== FKBP9 Peptidylprolyl isomerase, Gallus gallus ==

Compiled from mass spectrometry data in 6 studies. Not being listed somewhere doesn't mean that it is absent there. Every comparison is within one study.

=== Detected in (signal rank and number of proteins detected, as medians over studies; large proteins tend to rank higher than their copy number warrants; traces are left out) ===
- embryonic fibroblasts [rank 100 of 2300 (1 study)]
- chondrogenic micromass culture [rank 590 of 5900 (1 study)]
- midbrain [rank 740 of 5800 (1 study)]
- bursa of Fabricius (Gallus gallus with Reticuloendotheliosis virus) [rank 1900 of 5600 (1 study)]
- brain [rank 2600 of 6300 (1 study)]

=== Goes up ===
- chondrogenic micromass cultures from chicken embryonic limb bud chondroprogenitor cells; day 15 vs day 1 of chondrogenic culture: 4.4x (n=3)
- chondrogenic micromass cultures from chicken embryonic limb bud chondroprogenitor cells; day 6 vs day 1 of chondrogenic culture: 3.2x (n=3)

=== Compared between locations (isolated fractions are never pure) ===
- Gallus gallus embryo cells; migrasomes (collagen) vs cell body: 3.2x higher (n=3)
- Gallus gallus embryo cells; migrasomes (trypsin) vs cell body: 3x higher (n=2)